## Human iPSC-derived neurons at day 5 of NEUROG3 induction compared with uninduced iPSCs [1-398 of 2389]

Human iPSCs with a doxycycline-inducible neurogenin-3 (NEUROG3) transgene were induced for five days, the end point of this rapid neuronal differentiation, and compared with the same cells before induction. Neurogenin-3 is a proneural transcription factor, and its sustained expression turns pluripotent cells into immature neurons. Cells stayed in the same stem-cell medium, with doxycycline added after day 0.

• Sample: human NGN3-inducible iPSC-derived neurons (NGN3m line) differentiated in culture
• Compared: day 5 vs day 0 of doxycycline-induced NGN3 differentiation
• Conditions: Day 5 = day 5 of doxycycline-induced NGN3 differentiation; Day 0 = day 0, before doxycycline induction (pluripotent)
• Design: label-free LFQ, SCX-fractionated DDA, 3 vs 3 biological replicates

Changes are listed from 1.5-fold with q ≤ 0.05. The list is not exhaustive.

Of 4507 proteins tested, 1167 were higher and 1222 lower in “Day 5” than in “Day 0”.

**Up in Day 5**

| Gene name | Name | Fold |
| --- | --- | --- |
| NEFM | Neurofilament medium polypeptide | 590x |
| TAGLN3 | Transgelin-3 | 350x |
| L1CAM | Neural cell adhesion molecule L1 | 170x |
| PRPH | Peripherin | 92x |
| EPB41L3 | Erythrocyte membrane protein band 4.1 like 3 | 83x |
| DPYSL4 | Dihydropyrimidinase-related protein 4 | 78x |
| HOMER3 | Homer protein homolog 3 | 64x |
| DPYSL5 | Dihydropyrimidinase-related protein 5 | 60x |
| NEO1 | Neogenin | 56x |
| MAP1A | Microtubule-associated protein 1A | 55x |
| ELAVL2 | ELAV-like protein | 55x |
| GAP43 | Neuromodulin | 37x |
| SPTBN2 | Spectrin beta chain, non-erythrocytic 2 | 37x |
| CDH2 | Cadherin-2 | 36x |
| GATM | Glycine amidinotransferase, mitochondrial | 35x |
| SNCG | Gamma-synuclein | 31x |
| CYB5R1 | NADH-cytochrome b5 reductase 1 | 30x |
| PLOD2 | Procollagen-lysine,2-oxoglutarate 5-dioxygenase 2 | 26x |
| ALCAM | CD166 antigen | 25x |
| EDIL3 | EGF-like repeat and discoidin I-like domain-containing protein 3 | 21x |
| CCDC88A | Girdin | 20x |
| TUBB3 | Tubulin beta-3 chain | 19x |
| RGS10 | Regulator of G-protein signaling 10 | 19x |
| ANK2 | Ankyrin-2 | 18x |
| ARMCX3 | Armadillo repeat-containing X-linked protein 3 | 17x |
| MICAL1 | [F-actin]-monooxygenase MICAL1 | 17x |
| SACS | Sacsin | 17x |
| NOL4L | Nucleolar protein 4-like | 16x |
| ACSF2 | Medium-chain acyl-CoA ligase ACSF2, mitochondrial | 16x |
| BASP1 | Brain acid soluble protein 1 | 15x |
| TP53I11 | Tumor protein p53-inducible protein 11 | 15x |
| MAP1B | Microtubule-associated protein 1B | 14x |
| FLNC | Filamin-C | 13x |
| FMNL2 | Formin-like protein 2 | 13x |
| SUN1 | SUN domain-containing protein 1 | 13x |
| SLC25A22 | Mitochondrial glutamate carrier 1 | 12x |
| AGRN | Agrin | 12x |
| SNX18 | Sorting nexin-18 | 12x |
| DST | Dystonin | 12x |
| ATAD2B | ATPase family AAA domain-containing protein 2B | 12x |
| STXBP1 | Syntaxin-binding protein 1 | 11x |
| ACTL8 | Actin-like protein 8 | 11x |
| GNS | N-acetylglucosamine-6-sulfatase | 11x |
| NIPSNAP3A | Protein NipSnap homolog 3A | 11x |
| COL6A1 | Collagen alpha-1(VI) chain | 11x |
| ASAP1 | Arf-GAP with SH3 domain, ANK repeat and PH domain-containing protein 1 | 10x |
| CAMKV | CaM kinase-like vesicle-associated protein | 10x |
| PTPRD | Receptor-type tyrosine-protein phosphatase delta | 9.8x |
| PRXL2A | Peroxiredoxin-like 2A | 9.3x |
| ATP2B4 | Plasma membrane calcium-transporting ATPase 4 | 9.3x |
| PDCD4 | Programmed cell death protein 4 | 9.3x |
| NEDD4L | E3 ubiquitin-protein ligase NEDD4-like | 8.8x |
| DAPK1 | Death-associated protein kinase 1 | 8.5x |
| GAA | Lysosomal alpha-glucosidase | 8.4x |
| GNG2 | Guanine nucleotide-binding protein G(I)/G(S)/G(O) subunit gamma-2 | 8.3x |
| GYS1 | Glycogen [starch] synthase, muscle | 8.2x |
| SSBP3/SSBP2 | Single-stranded DNA-binding protein 3 | 8.2x |
| MACROH2A2 | Core histone macro-H2A.2 | 8x |
| MAP1LC3B/MAP1LC3B2 | Microtubule-associated protein 1 light chain 3 beta | 7.7x |
| ARL8A | ADP-ribosylation factor-like protein 8A | 7.7x |
| KIF5A | Kinesin heavy chain isoform 5A | 7.5x |
| H1-0 | Histone H1.0 | 7.4x |
| CKB | Creatine kinase B-type | 7.3x |
| ACTR1B | Beta-centractin | 7.3x |
| MYO18A | Unconventional myosin-XVIIIa | 7.2x |
| COMT | Catechol O-methyltransferase | 6.9x |
| NUMBL | Numb-like protein | 6.9x |
| ANK1 | Ankyrin-1 | 6.8x |
| ACSL1 | Long-chain-fatty-acid--CoA ligase 1 | 6.8x |
| ITPR2 | Inositol 1,4,5-trisphosphate-gated calcium channel ITPR2 | 6.7x |
| FYTTD1 | UAP56-interacting factor | 6.7x |
| BICD1 | Protein bicaudal D homolog 1 | 6.6x |
| GNAO1 | Guanine nucleotide-binding protein G(o) subunit alpha | 6.6x |
| CDC42EP4 | Cdc42 effector protein 4 | 6.6x |
| FARP1 | FERM, ARHGEF and pleckstrin domain-containing protein 1 | 6.3x |
| GNAS | Guanine nucleotide-binding protein G(s) subunit alpha isoforms XLas | 6.3x |
| DHRS7 | Dehydrogenase/reductase SDR family member 7 | 6.2x |
| GDAP1 | Ganglioside-induced differentiation-associated protein 1 | 6x |
| HP1BP3 | Heterochromatin protein 1-binding protein 3 | 6x |
| UNC13B | Protein unc-13 homolog B | 6x |
| RTN4 | Reticulon-4 | 6x |
| MECP2 | Methyl-CpG-binding protein 2 | 5.9x |
| CD81 | CD81 antigen | 5.6x |
| NNT | NAD(P) transhydrogenase, mitochondrial | 5.6x |
| LGALS1 | Galectin-1 | 5.5x |
| CRMP1 | Dihydropyrimidinase-related protein 1 | 5.5x |
| RAB6B | Ras-related protein Rab-6B | 5.5x |
| MYCBP2 | E3 ubiquitin-protein ligase MYCBP2 | 5.3x |
| PDIA5 | Protein disulfide-isomerase A5 | 5.3x |
| H3-7 | Histone H3-7 | 5.3x |
| IQSEC1 | IQ motif and SEC7 domain-containing protein 1 | 5.2x |
| KIF5C | Kinesin heavy chain isoform 5C | 5.2x |
| APBA2 | Amyloid-beta A4 precursor protein-binding family A member 2 | 5.1x |
| TERF2IP | Telomeric repeat-binding factor 2-interacting protein 1 | 5.1x |
| HSDL1 | Inactive hydroxysteroid dehydrogenase-like protein 1 | 5.1x |
| HSPB1 | Heat shock protein beta-1 | 5.1x |
| GDI1 | Rab GDP dissociation inhibitor alpha | 5x |
| SCARB2 | Lysosome membrane protein 2 | 4.9x |
| MPRIP | Myosin phosphatase Rho-interacting protein | 4.9x |

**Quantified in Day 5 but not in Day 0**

| Gene name | Description | Replicates detected |
| --- | --- | --- |
| STMN2 | Stathmin-2 | 3/3 |
| H3C15 | Histone H3.2 | 3/3 |
| NEFL | Neurofilament light polypeptide | 3/3 |
| ELAVL3 | ELAV-like protein 3 | 3/3 |
| VAMP2 | Vesicle-associated membrane protein 2 | 3/3 |
| SUSD2 | Sushi domain-containing protein 2 | 3/3 |
| INA | Alpha-internexin | 3/3 |
| NEUROG3 | Neurogenin-3 | 3/3 |
| NCALD | Neurocalcin-delta | 3/3 |
| DCX | Doublecortin | 3/3 |
| H2AC20/H2AC18 | Histone H2A type 2-C | 3/3 |
| CADM1 | Cell adhesion molecule 1 | 3/3 |
| PPP1R17 | Protein phosphatase 1 regulatory subunit 17 | 3/3 |
| PALM | Paralemmin-1 | 3/3 |
| MXRA7 | Matrix-remodeling-associated protein 7 | 3/3 |
| CD47 | Leukocyte surface antigen CD47 | 3/3 |
| S100A1 | Protein S100-A1 | 3/3 |
| GLIPR2 | Golgi-associated plant pathogenesis-related protein 1 | 3/3 |
| GNG3 | Guanine nucleotide-binding protein G(I)/G(S)/G(O) subunit gamma-3 | 3/3 |
| ACBD5 | Acyl-CoA-binding domain-containing protein 5 | 3/3 |
| SELENOM | Selenoprotein M | 3/3 |
| PCBP4 | Poly(rC)-binding protein 4 | 3/3 |
| GNG8 | Guanine nucleotide-binding protein G(I)/G(S)/G(O) subunit gamma-8 | 3/3 |
| CNTN2 | Contactin-2 | 3/3 |
| ADAM11 | Disintegrin and metalloproteinase domain-containing protein 11 | 3/3 |
| CADM3 | Cell adhesion molecule 3 | 3/3 |
| SYP | Synaptophysin | 3/3 |
| GFRA1 | GDNF family receptor alpha-1 | 3/3 |
| ASIC1 | Acid-sensing ion channel 1 | 3/3 |
| PDLIM3 | PDZ and LIM domain protein 3 | 3/3 |
| MAPK8IP3 | C-Jun-amino-terminal kinase-interacting protein 3 | 3/3 |
| THSD7A | Thrombospondin type-1 domain-containing protein 7A | 3/3 |
| BTBD17 | BTB/POZ domain-containing protein 17 | 3/3 |
| P2RX3 | P2X purinoceptor 3 | 3/3 |
| ISL1 | Insulin gene enhancer protein ISL-1 | 3/3 |
| RAB8B | Ras-related protein Rab-8B | 3/3 |
| RTN1 | Reticulon-1 | 3/3 |
| CPLX1 | Complexin-1 | 3/3 |
| CNTFR | Ciliary neurotrophic factor receptor subunit alpha | 3/3 |
| PMEL | Melanocyte protein PMEL | 3/3 |
| AFAP1 | Actin filament-associated protein 1 | 3/3 |
| REM2 | GTP-binding protein REM 2 | 3/3 |
| VAV3 | Guanine nucleotide exchange factor VAV3 | 3/3 |
| ELAVL4 | ELAV-like protein 4 | 3/3 |
| STX12 | Syntaxin-12 | 3/3 |
| PPP1R14A | Protein phosphatase 1 regulatory subunit 14A | 3/3 |
| EBF3 | Transcription factor COE3 | 3/3 |
| SLC8A2 | Sodium/calcium exchanger 2 | 3/3 |
| FIGNL2 | Fidgetin-like protein 2 | 3/3 |
| DACH1 | Dachshund homolog 1 | 3/3 |
| FBLL1 | RNA 2'-O-methyltransferase FBLL1 | 3/3 |
| NPR2 | Atrial natriuretic peptide receptor 2 | 3/3 |
| NTRK1 | High affinity nerve growth factor receptor | 3/3 |
| MOB3A | MOB kinase activator 3A | 3/3 |
| ATP2A1 | Sarcoplasmic/endoplasmic reticulum calcium ATPase 1 | 3/3 |
| MPP2 | MAGUK p55 subfamily member 2 | 3/3 |
| HRC | Sarcoplasmic reticulum histidine-rich calcium-binding protein | 3/3 |
| RAI1 | Retinoic acid-induced protein 1 | 3/3 |
| CCNY | Cyclin-Y | 3/3 |
| TCAF1 | TRPM8 channel-associated factor 1 | 3/3 |
| NAPB | Beta-soluble NSF attachment protein | 3/3 |
| GKAP1 | G kinase-anchoring protein 1 | 3/3 |
| CDH6 | Cadherin-6 | 3/3 |
| TMEM120B | Transmembrane protein 120B | 3/3 |
| ALDH1L2 | Mitochondrial 10-formyltetrahydrofolate dehydrogenase | 3/3 |
| KALRN | Kalirin | 3/3 |
| CABLES2 | CDK5 and ABL1 enzyme substrate 2 | 3/3 |
| GPC2 | Glypican-2 | 3/3 |
| RHOB | Rho-related GTP-binding protein RhoB | 3/3 |
| GPRIN3 | G protein-regulated inducer of neurite outgrowth 3 | 3/3 |
| ATP8A1 | Phospholipid-transporting ATPase IA | 3/3 |
| PDCD6 | Programmed cell death protein 6 | 3/3 |
| SLC44A3 | Choline transporter-like protein 3 | 3/3 |
| PREX1 | Phosphatidylinositol 3,4,5-trisphosphate-dependent Rac exchanger 1 protein | 3/3 |
| ARL6IP5 | PRA1 family protein 3 | 3/3 |
| FKBP9 | Peptidyl-prolyl cis-trans isomerase FKBP9 | 3/3 |
| SPTBN4 | Spectrin beta chain, non-erythrocytic 4 | 3/3 |
| SDK1 | Protein sidekick-1 | 3/3 |
| PSD3 | PH and SEC7 domain-containing protein 3 | 3/3 |
| SEMA7A | Semaphorin-7A | 3/3 |
| MTCL3 | Microtubule cross-linking factor 3 | 3/3 |
| LDB3 | LIM domain-binding protein 3 | 3/3 |
| MAPK8IP1 | C-Jun-amino-terminal kinase-interacting protein 1 | 3/3 |
| ACTL6B | Actin-like protein 6B | 3/3 |
| CPLX2 | Complexin-2 | 3/3 |
| PRKG1 | cGMP-dependent protein kinase 1 | 3/3 |
| ADGRG1 | Adhesion G-protein coupled receptor G1 | 3/3 |
| TTBK1 | Tau-tubulin kinase 1 | 3/3 |
| SEPTIN5 | Septin-5 | 3/3 |
| TMOD2 | Tropomodulin-2 | 3/3 |
| ABHD6 | Monoacylglycerol lipase ABHD6 | 3/3 |
| STBD1 | Starch-binding domain-containing protein 1 | 3/3 |
| BPHL | Serine hydrolase BPHL | 3/3 |
| GPR107 | Protein GPR107 | 3/3 |
| EFNB1 | Ephrin-B1 | 3/3 |
| SARM1 | NAD(+) hydrolase SARM1 | 3/3 |
| TBC1D24 | TBC1 domain family member 24 | 3/3 |
| ALDH1L1 | Cytosolic 10-formyltetrahydrofolate dehydrogenase | 3/3 |
| SUN2 | SUN domain-containing protein 2 | 3/3 |
| LNPK | Endoplasmic reticulum junction formation protein lunapark | 3/3 |

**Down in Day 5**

| Gene | Description | Fold |
| --- | --- | --- |
| CENPF | Centromere protein F | 50x |
| DLGAP5 | Disks large-associated protein 5 | 37x |
| SKA3 | Spindle and kinetochore-associated protein 3 | 25x |
| BUB1B | Mitotic checkpoint serine/threonine-protein kinase BUB1 beta | 24x |
| PODXL | Podocalyxin | 23x |
| TAGLN | Transgelin | 21x |
| F11R | Junctional adhesion molecule A | 19x |
| HELLS | Lymphoid-specific helicase | 17x |
| KIF22 | Kinesin-like protein KIF22 | 17x |
| DSP | Desmoplakin | 16x |
| DNMT3B | DNA (cytosine-5)-methyltransferase 3B | 14x |
| CDH1 | Cadherin-1 | 13x |
| L1TD1 | LINE-1 type transposase domain-containing protein 1 | 13x |
| GJA1 | Gap junction alpha-1 protein | 13x |
| CNN2 | Calponin-2 | 13x |
| JARID2 | Protein Jumonji | 13x |
| VIL1 | Villin-1 | 12x |
| ANK3 | Ankyrin-3 | 12x |
| SALL2 | Sal-like protein 2 | 9.8x |
| WDHD1 | WD repeat and HMG-box DNA-binding protein 1 | 9.8x |
| KIF15 | Kinesin-like protein KIF15 | 9.7x |
| DSG2 | Desmoglein-2 | 9.5x |
| GALNT7 | N-acetylgalactosaminyltransferase 7 | 9.3x |
| CCNB1 | G2/mitotic-specific cyclin-B1 | 9.2x |
| PLS3 | Plastin-3 | 8.9x |
| TK1 | Thymidine kinase, cytosolic | 8.6x |
| PDLIM1 | PDZ and LIM domain protein 1 | 8.4x |
| FANCD2 | Fanconi anemia group D2 protein | 8.2x |
| CALB1 | Calbindin | 8.2x |
| LRRFIP1 | Leucine-rich repeat flightless-interacting protein 1 | 8.2x |
| SKA1 | SKA complex subunit 1 | 8.1x |
| IQGAP2 | Ras GTPase-activating-like protein IQGAP2 | 8x |
| SALL4 | Sal-like protein 4 | 7.9x |
| TXLNG | Gamma-taxilin | 7.8x |
| LIG1 | DNA ligase 1 | 7.7x |
| FLNA | Filamin-A | 7.5x |
| SLC7A3 | Cationic amino acid transporter 3 | 7.4x |
| FANCI | Fanconi anemia group I protein | 7.4x |
| MKI67 | Proliferation marker protein Ki-67 | 7.2x |
| ANLN | Anillin | 7.1x |
| C5orf22 | UPF0489 protein C5orf22 | 6.9x |
| ERCC6L | DNA excision repair protein ERCC-6-like | 6.8x |
| SPATS2L | SPATS2-like protein | 6.7x |
| FHL2 | Four and a half LIM domains protein 2 | 6.3x |
| USP28 | Ubiquitin carboxyl-terminal hydrolase 28 | 6.2x |
| TPX2 | Targeting protein for Xklp2 | 6.2x |
| VAT1L | Synaptic vesicle membrane protein VAT-1 homolog-like | 6.1x |
| MFGE8 | Lactadherin | 6.1x |
| CD2AP | CD2-associated protein | 6x |
| KIF20B | Kinesin-like protein KIF20B | 6x |
| CDC123 | Translation initiation factor eIF2 assembly protein | 6x |
| VSNL1 | Visinin-like protein 1 | 6x |
| KIF2C | Kinesin-like protein KIF2C | 6x |
| PMS1 | PMS1 protein homolog 1 | 6x |
| SEPTIN10 | Septin-10 | 5.9x |
| DHFR | Dihydrofolate reductase | 5.7x |
| AK4 | Adenylate kinase 4, mitochondrial | 5.6x |
| CHAF1A | Chromatin assembly factor 1 subunit A | 5.6x |
| NDC80 | Kinetochore protein NDC80 homolog | 5.5x |
| UBE2S | Ubiquitin-conjugating enzyme E2 S | 5.5x |
| IRF2BPL | Probable E3 ubiquitin-protein ligase IRF2BPL | 5.4x |
| POLA1 | DNA polymerase alpha catalytic subunit | 5.3x |
| ALPL | Alkaline phosphatase, tissue-nonspecific isozyme | 5.2x |
| PLK1 | Serine/threonine-protein kinase PLK1 | 5.2x |
| MAGI1 | Membrane-associated guanylate kinase, WW and PDZ domain-containing protein 1 | 5.2x |
| LASP1 | LIM and SH3 domain protein 1 | 5.2x |
| QSER1 | Glutamine and serine-rich protein 1 | 5.2x |
| BTF3 | Transcription factor BTF3 | 5.1x |
| VCL | Vinculin | 5.1x |
| ANXA3 | Annexin A3 | 5x |
| LUZP1 | Leucine zipper protein 1 | 5x |
| LIN28A | Protein lin-28 homolog A | 4.9x |
| PSAT1 | Phosphoserine aminotransferase | 4.9x |
| TRIM25 | E3 ubiquitin/ISG15 ligase TRIM25 | 4.8x |
| KIF23 | Kinesin-like protein KIF23 | 4.8x |
| EIF2D | Eukaryotic translation initiation factor 2D | 4.8x |
| NASP | Nuclear autoantigenic sperm protein | 4.8x |
| ECT2 | Protein ECT2 | 4.8x |
| SNAP23 | Synaptosomal-associated protein 23 | 4.7x |
| DNAJC2 | DnaJ homolog subfamily C member 2 | 4.6x |
| OGFOD1 | Prolyl 3-hydroxylase OGFOD1 | 4.5x |
| SEPHS1 | Selenide, water dikinase 1 | 4.5x |
| EHD4 | EH domain-containing protein 4 | 4.5x |
| NACA | Nascent polypeptide-associated complex subunit alpha | 4.4x |
| CARMIL1 | F-actin-uncapping protein LRRC16A | 4.4x |
| NQO2 | Ribosyldihydronicotinamide dehydrogenase [quinone] | 4.3x |
| UBE2C | Ubiquitin-conjugating enzyme E2 C | 4.3x |
| POLE | DNA polymerase epsilon catalytic subunit A | 4.2x |
| LTV1 | Protein LTV1 homolog | 4.2x |
| KRT18 | Keratin, type I cytoskeletal 18 | 4.2x |
| PUS7 | Pseudouridylate synthase 7 homolog | 4.2x |
| MCM6 | DNA replication licensing factor MCM6 | 4.1x |
| ZC3HAV1 | Zinc finger CCCH-type antiviral protein 1 | 4.1x |
| PNP | Purine nucleoside phosphorylase | 4.1x |
| REXO2 | Oligoribonuclease, mitochondrial | 4x |
| POLD1 | DNA polymerase delta catalytic subunit | 4x |
| ADSS2 | Adenylosuccinate synthetase isozyme 2 | 4x |
| PDLIM7 | PDZ and LIM domain protein 7 | 4x |
| FLNB | Filamin-B | 4x |

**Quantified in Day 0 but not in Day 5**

| Symbol | Description | Replicates detected |
| --- | --- | --- |
| RPL36AL/RPL36A | Ribosomal protein eL42-like | 3/3 |
| NEDD8 | Ubiquitin-like protein NEDD8 | 3/3 |
| SLC38A2 | Sodium-coupled neutral amino acid symporter 2 | 3/3 |
| SLC39A14 | Metal cation symporter ZIP14 | 3/3 |
| DNA2 | DNA replication ATP-dependent helicase/nuclease DNA2 | 3/3 |
| DIAPH3 | Protein diaphanous homolog 3 | 3/3 |
| HYPK | Huntingtin-interacting protein K | 3/3 |
| VRTN | Vertnin | 3/3 |
| PCDH1 | Protocadherin-1 | 3/3 |
| ESRP1 | Epithelial splicing regulatory protein 1 | 3/3 |
| POLR3G | DNA-directed RNA polymerase III subunit RPC7 | 3/3 |
| PTPN14 | Tyrosine-protein phosphatase non-receptor type 14 | 3/3 |
| CKAP2 | Cytoskeleton-associated protein 2 | 3/3 |
| TACC3 | Transforming acidic coiled-coil-containing protein 3 | 3/3 |
| ITGA6 | Integrin alpha-6 | 3/3 |
| CDC26 | Anaphase-promoting complex subunit CDC26 | 3/3 |
| ERBB2 | Receptor tyrosine-protein kinase erbB-2 | 3/3 |
| RAB43 | Ras-related protein Rab-43 | 3/3 |
| CNKSR2 | Connector enhancer of kinase suppressor of ras 2 | 3/3 |
| CRABP2 | Cellular retinoic acid-binding protein 2 | 3/3 |
| AIF1L | Allograft inflammatory factor 1-like | 3/3 |
| CHEK1 | Serine/threonine-protein kinase Chk1 | 3/3 |
| OCLN | Occludin | 3/3 |
| DTD1 | D-aminoacyl-tRNA deacylase 1 | 3/3 |
| CDCA7L | Cell division cycle-associated 7-like protein | 3/3 |
| PLS1 | Plastin-1 | 3/3 |
| DCTPP1 | dCTP pyrophosphatase 1 | 3/3 |
| CGN | Cingulin | 3/3 |
| CGNL1 | Cingulin-like protein 1 | 3/3 |
| SMPDL3B | Acid sphingomyelinase-like phosphodiesterase 3b | 3/3 |
| RRM2 | Ribonucleoside-diphosphate reductase subunit M2 | 3/3 |
| CCNA2 | Cyclin-A2 | 3/3 |
| ARL6IP4 | ADP-ribosylation factor-like protein 6-interacting protein 4 | 3/3 |
| RBPMS2 | RNA-binding protein with multiple splicing 2 | 3/3 |
| ITGB5 | Integrin beta-5 | 3/3 |
| TSTD1 | Thiosulfate:glutathione sulfurtransferase | 3/3 |
| GINS3 | DNA replication complex GINS protein PSF3 | 3/3 |
| YAP1 | Transcriptional coactivator YAP1 | 3/3 |
| LCP1 | Plastin-2 | 3/3 |
| TSR2 | Pre-rRNA-processing protein TSR2 homolog | 3/3 |
| ZIC2 | Zinc finger protein ZIC 2 | 3/3 |
| ZNF483 | Zinc finger protein 483 | 3/3 |
| ANXA1 | Annexin A1 | 3/3 |
| SORL1 | Sortilin-related receptor | 3/3 |
| TIGD1 | Tigger transposable element-derived protein 1 | 3/3 |
| PLCH1 | 1-phosphatidylinositol 4,5-bisphosphate phosphodiesterase eta-1 | 3/3 |
| PRKCA | Protein kinase C alpha type | 3/3 |
| COL14A1 | Collagen alpha-1(XIV) chain | 3/3 |
| WDR4 | tRNA (guanine-N(7)-)-methyltransferase non-catalytic subunit WDR4 | 3/3 |
| FKBP11 | Peptidyl-prolyl cis-trans isomerase FKBP11 | 3/3 |
| ITM2C | Integral membrane protein 2C | 3/3 |
| LSR | Lipolysis-stimulated lipoprotein receptor | 3/3 |
| POLD3 | DNA polymerase delta subunit 3 | 3/3 |
| PYCARD | Apoptosis-associated speck-like protein containing a CARD | 3/3 |
| GMNN | Geminin | 3/3 |
| SPINT1 | Kunitz-type protease inhibitor 1 | 3/3 |
| PLEKHG3 | Pleckstrin homology domain-containing family G member 3 | 3/3 |
| POMP | Proteasome maturation protein | 3/3 |
| MAP7 | Ensconsin | 3/3 |
| ZSCAN10 | Zinc finger and SCAN domain-containing protein 10 | 3/3 |
| CYB5R2 | NADH-cytochrome b5 reductase 2 | 3/3 |
| RACGAP1 | Rac GTPase-activating protein 1 | 3/3 |
| SPART | Spartin | 3/3 |
| SPATA31H1 | SPATA31 subfamily H member 1 | 3/3 |
| HMMR | Hyaluronan mediated motility receptor | 3/3 |
| SFRP1 | Secreted frizzled-related protein 1 | 3/3 |
| BCOR | BCL-6 corepressor | 3/3 |
| ROR1 | Inactive tyrosine-protein kinase transmembrane receptor ROR1 | 3/3 |
| CTSV | Cathepsin L2 | 3/3 |
| PTPRZ1 | Receptor-type tyrosine-protein phosphatase zeta | 3/3 |
| TDRP | Testis development-related protein | 3/3 |
| TRIM5 | Tripartite motif-containing protein 5 | 3/3 |
| LGALSL | Galectin-related protein | 3/3 |
| CDC20 | Cell division cycle protein 20 homolog | 3/3 |
| CNN1 | Calponin-1 | 3/3 |
| ARFIP2 | Arfaptin-2 | 3/3 |
| PDCD2 | Programmed cell death protein 2 | 3/3 |
| CDH3 | Cadherin-3 | 3/3 |
| CDC25C | M-phase inducer phosphatase 3 | 3/3 |
| FHOD1 | FH1/FH2 domain-containing protein 1 | 3/3 |
| ARHGEF16 | Rho guanine nucleotide exchange factor 16 | 3/3 |
| CDCA2 | Cell division cycle-associated protein 2 | 3/3 |
| ERI1 | 3'-5' exoribonuclease 1 | 3/3 |
| FOXO1 | Forkhead box protein O1 | 3/3 |
| R3HDM1 | R3H domain-containing protein 1 | 3/3 |
| AR | Androgen receptor | 3/3 |
| PNISR | Arginine/serine-rich protein PNISR | 3/3 |
| NAF1 | H/ACA ribonucleoprotein complex non-core subunit NAF1 | 3/3 |
| PIR | Pirin | 3/3 |
| UGT8 | 2-hydroxyacylsphingosine 1-beta-galactosyltransferase | 3/3 |
| BRCA1 | Breast cancer type 1 susceptibility protein | 3/3 |
| PIMREG | Protein PIMREG | 3/3 |
| ZFAND6 | AN1-type zinc finger protein 6 | 3/3 |
| BUB1 | Mitotic checkpoint serine/threonine-protein kinase BUB1 | 3/3 |
| BAIAP2L1 | BAR/IMD domain-containing adapter protein 2-like 1 | 3/3 |
| ATP5F1EP2/ATP5F1E | ATP synthase subunit epsilon-like protein, mitochondrial | 3/3 |
| TCF7L1 | Transcription factor 7-like 1 | 3/3 |
| PRKAR1B | cAMP-dependent protein kinase type I-beta regulatory subunit | 3/3 |
| TDP2 | Tyrosyl-DNA phosphodiesterase 2 | 3/3 |
| H1-1 | Histone H1.1 | 3/3 |

Neuronal structural proteins dominate the increases: NEFM, NEFL, INA, peripherin, TUBB3, GAP43, STMN2, doublecortin and L1CAM. Cell-cycle and mitotic proteins such as CENPF, DLGAP5, BUB1B and CCNB1 fall sharply, as do pluripotency-associated DNMT3B, L1TD1 and PODXL, as the cells stop dividing.